## Escherichia coli yceD Large ribosomal RNA subunit accumulation protein YceD

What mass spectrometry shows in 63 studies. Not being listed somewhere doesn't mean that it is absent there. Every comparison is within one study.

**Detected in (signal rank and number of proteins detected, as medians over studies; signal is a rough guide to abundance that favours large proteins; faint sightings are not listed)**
- cultured cells (Escherichia coli with Escherichia phage hildybeyeler) | no. 680 of 2400 (1 study)
- cultured cells (Escherichia coli with Escherichia virus T7) | no. 760 of 2700 (1 study)
- biofilm | no. 680 of 2100 (2 studies, 390 to 960)
- cultured cells | no. 660 of 1800 (55 studies, middle half 530 to 830)
- cultured cells (Escherichia coli with Eggerthella lenta) | no. 740 of 1300 (1 study)

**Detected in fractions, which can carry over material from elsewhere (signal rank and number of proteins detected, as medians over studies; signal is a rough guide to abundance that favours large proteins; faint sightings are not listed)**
- cultured cells, OOPS interphase | no. 280 of 1100 (1 study)
- cultured cells, insoluble fraction | no. 480 of 2200 (1 study)
- cultured cells, soluble fraction | no. 560 of 2100 (1 study)

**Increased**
- periplasmic hGH production (Hbp signal peptide) vs empty vector — Escherichia coli W3110 Δrha cells carrying a rhamnose-inducible expression vector, grown in LB — quantified only in Hbp-hGH (n=3)
- 90 min outgrowth vs stationary phase (0 min) — Escherichia coli K-12 cells growing in LB — 2.2x (n=2)
- nitroxoline-resistant mutant M10 vs wild type — Escherichia coli ATCC 25922 grown to early stationary phase in Mueller-Hinton broth — 1.9x (n=4)
- corramycin (0.125x MIC) vs DMSO — Escherichia coli ATCC 25922 cells grown in LB to early stationary phase — 1.6x (n=4)
- evolved K4Me2 vs K4e parental strain, during mevalonate production — engineered formatotrophic Escherichia coli K4 strains carrying the mevalonate pathway plasmid — 1.8x (n=4)
- K4M* strain vs K4e parental strain — engineered formatotrophic Escherichia coli K4 strains — 3x (n=3)
- evolved K4Me1 vs K4e parental strain — engineered formatotrophic Escherichia coli K4 strains — 2.9x (n=3)
- evolved K4Me2 vs K4e parental strain — engineered formatotrophic Escherichia coli K4 strains — 3.4x (n=3)

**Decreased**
- early stationary phase vs exponential phase — Escherichia coli K-12 DH5α cells grown in M9LB medium — 1.3x (n=3)
- early stationary phase vs exponential phase — OOPS interphase (protein-RNA adducts) from UV-cross-linked Escherichia coli K-12 DH5α cells grown in M9LB medium — 1.6x (n=3)
- RNase digestion vs no RNase — OOPS interphase (protein-RNA adducts) from UV-cross-linked Escherichia coli cells — 1.7x (n=4)
- sdsR deletion vs wild type — Escherichia coli K-12 MG1655 cells grown in Gutnick minimal medium and nitrogen-starved for 24 h — 1.6x (n=3)
- 5x rnpA49 amplification vs rnpA49 parent, both at 40 C — Escherichia coli K-12 MG1655 cultures — 1.4x (n=2)

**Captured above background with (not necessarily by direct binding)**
- phosphohistidine analog probe pull-down vs methyl control probe pull-down — photoaffinity probe streptavidin pull-downs from Escherichia coli K-12 lysate — 7x (n=3)
- DXPS-ABP 1 adduct pull-down vs biotin control — pull-downs from Escherichia coli MG1655 lysate with immobilized DXPS-ABP 1 adducts — 2.5x (n=3, technical repeats)

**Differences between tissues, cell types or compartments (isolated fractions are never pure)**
- outer membrane vesicles vs parent whole bacteria — Escherichia coli cultured cells — 2.5x lower (n=3)